Mrpl46 – Large ribosomal subunit protein mL46, Rattus norvegicus [Q5RK00]

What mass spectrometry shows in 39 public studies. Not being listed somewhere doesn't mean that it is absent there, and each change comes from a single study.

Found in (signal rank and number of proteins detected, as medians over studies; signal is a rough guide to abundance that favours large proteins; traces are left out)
atrial cardiomyocytes: #1400 of 4400 (1 study)
left ventricle: #1600 of 5400 (1 study)
cultured neuronal cells: #1700 of 6300 (1 study)
INS-1 832/13 cells: #1300 of 3200 (1 study)
right ventricle: #1700 of 5300 (1 study)
oligodendrocyte precursor cells: #1500 of 3400 (1 study)
cardiomyocytes: #1800 of 4000 (1 study)
INS-1E cells: #2900 of 10000 (1 study)
heart left ventricle: #1700 of 3300 (4 studies, 1200 to 2100)
heart: #2000 of 4500 (6 studies, 1600 to 2400)
kidney: #2300 of 6200 (4 studies, 1800 to 3700)
INS-1 cells: #2100 of 5000 (1 study)
heart ventricle: #1500 of 2100 (1 study)
right atrium: #2400 of 5700 (1 study)
spinal cord: #2500 of 6200 (3 studies, 1800 to 4000)
primitive heart tube: #2700 of 7100 (1 study)
left atrium: #2400 of 5600 (1 study)
heart primordium: #2900 of 7200 (1 study)
liver: #2400 of 4600 (3 studies, 2200 to 3300)
kidney tubules: #2900 of 5900 (1 study)
NR8383 cells: #3300 of 6000 (1 study)
prostate: #2700 of 3900 (1 study)
cortical neurons: #3000 of 4700 (1 study)
frontal cortex: #3700 of 6700 (1 study)
testis: #3500 of 5600 (1 study)
glomerulus: #3700 of 6200 (1 study)
neurointermediate lobe of pituitary: #4100 of 7300 (2 studies, 4000 to 4200)
hippocampus: #4500 of 8500 (2 studies, 4400 to 4600)
bone marrow mesenchymal stromal cells: #4600 of 7300 (1 study)

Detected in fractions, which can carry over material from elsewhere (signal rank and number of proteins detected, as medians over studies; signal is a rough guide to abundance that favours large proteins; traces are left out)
INS-1E cells, membranes: #1400 of 9300 (1 study)
INS-1E cells, nucleus: #2600 of 9300 (1 study)

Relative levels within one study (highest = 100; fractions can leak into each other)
left ventricle 100, right ventricle 78, right atrium 38, left atrium 36
kidney 100, skeletal muscle 52, testis 39, lung 20
fractions of INS-1E cells: membranes 100, nucleus 49, whole 39

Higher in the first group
pregnancy (day 18 of gestation) vs non-pregnant — liver of adult female Wistar rats — 1.8× (n=7)

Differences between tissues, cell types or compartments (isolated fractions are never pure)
membrane fraction vs total lysate — Rattus norvegicus INS-1E cells — 2.1× higher (n=3)
left atrium vs left ventricle — heart tissue of rats — 2.5× lower (n=3)
lung vs kidney — Rattus norvegicus — 5.3× lower (n=4)
right atrium vs right ventricle — heart tissue of rats — 2.1× lower (n=3)
leg muscle vs kidney — Rattus norvegicus — 1.7× lower (n=4)
testis vs kidney — Rattus norvegicus — 2.5× lower (n=4)